Urinary metabolites in the last week of life versus more than twelve weeks before death in lung cancer (HILIC LC-MS, negative mode)

People with incurable lung cancer gave random urine samples during inpatient palliative care, and each sample was later dated against the time of death. Urine from the final week of life is compared with urine from patients who survived beyond twelve weeks, one sample per patient. Near death, patients typically eat and drink little and receive symptom-control drugs.

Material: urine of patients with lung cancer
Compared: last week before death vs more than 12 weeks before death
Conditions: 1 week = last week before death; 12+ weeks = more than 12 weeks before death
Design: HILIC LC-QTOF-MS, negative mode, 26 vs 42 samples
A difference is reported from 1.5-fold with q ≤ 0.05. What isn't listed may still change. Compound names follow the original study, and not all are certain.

Of 131 compounds tested, 8 were higher and 11 lower in “1 week” than in “12+ weeks”.

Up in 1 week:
Sarcosine  4.1-fold
3-Hydroxybenzaldehyde  3.2-fold
Malic acid  2.4-fold
10-Hydroxydecanoic acid  2.3-fold
12-Hydroxydodecanoic acid  2-fold
UMP  1.9-fold
Epinephrine  1.7-fold
Inosine  1.7-fold

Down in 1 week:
Rosmarinic acid  3.9-fold
Quinic acid  3.9-fold
3-Hydroxyanthranilic acid  3.1-fold
p-Coumaric acid  3.1-fold
4-Methylcatechol  3.1-fold
Glutamine  2.7-fold
2,3-Dihydroxybenzoic acid  2.7-fold
Urocanic acid  2-fold
Methylmaleic acid  1.9-fold
Lumichrome  1.9-fold
2-Hydroxy-4-(methylthio)butyric acid  1.8-fold

Several decreases are dietary plant compounds, including rosmarinic, quinic and p-coumaric acids and 4-methylcatechol, pointing to reduced oral intake. Rises in sarcosine, epinephrine and medium-chain hydroxy fatty acids suggest stress-hormone release and altered fatty acid oxidation. Glutamine falls.